## Staphylococcus aureus citC, Isocitrate dehydrogenase [A0A0H3K8Q1]

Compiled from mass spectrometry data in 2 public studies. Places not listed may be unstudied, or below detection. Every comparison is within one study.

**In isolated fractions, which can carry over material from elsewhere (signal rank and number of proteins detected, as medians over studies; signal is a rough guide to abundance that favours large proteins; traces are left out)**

• cultured cells, insoluble fraction	#88 of 600 (1 study)

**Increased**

• S. aureus Newman cultured in TSB; crizotinib (0.5x MIC, 1 h) vs untreated: 2.7× (n=3)
• S. aureus Newman cultured in TSB; crizotinib (0.5x MIC, 2 h) vs untreated: 3.5× (n=3)